SORBI_3001G089100 – Beta-glucosidase in Sorghum bicolor [A0A1B6QI05]

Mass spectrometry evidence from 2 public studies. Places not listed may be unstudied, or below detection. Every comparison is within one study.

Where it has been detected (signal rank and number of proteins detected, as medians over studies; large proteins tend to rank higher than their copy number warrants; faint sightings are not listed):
• seed	rank 460 of 7800 (1 study)

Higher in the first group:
• GJH1 vs BTx623, both at 22 days post anthesis — developing seeds of Sorghum bicolor — 1.5-fold (n=3)
• heat stress (40 C, 72 h) vs control (27 C) — proteins secreted into the medium of ICSB338 sorghum cell suspension cultures — 1.9-fold (n=3)